## rbms1a RNA-binding motif, single-stranded-interacting protein 1 isoform X2, Danio rerio

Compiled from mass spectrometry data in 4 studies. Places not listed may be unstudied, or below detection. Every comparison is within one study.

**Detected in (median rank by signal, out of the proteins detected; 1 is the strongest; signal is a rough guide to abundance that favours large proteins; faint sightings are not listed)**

- PAC2 cells	rank 2100 of 6400 (1 study)
- embryo	rank 2800 of 7700 (1 study)
- larval trunk	rank 3400 of 6800 (1 study)

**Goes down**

- day 14 (stationary phase) vs day 8 (exponential phase) — zebrafish PAC2 embryonic cell line cultured cells — 2.8x (n=4)
- day 28 (late stationary phase) vs day 4 (early exponential phase) — zebrafish PAC2 embryonic cell line cultured cells — 4.6x (n=3)
- day 18 (early stationary phase) vs day 7 (mid-exponential phase) — zebrafish PAC2 embryonic cell line cultured cells — 4x (n=3)

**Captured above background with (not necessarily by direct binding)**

- AHA-labeled (4 mM, 48 h) vs unlabeled control — BONCAT (DBCO-agarose click) pull-downs from whole zebrafish larvae — quantified only in AHA 48 h (n=3)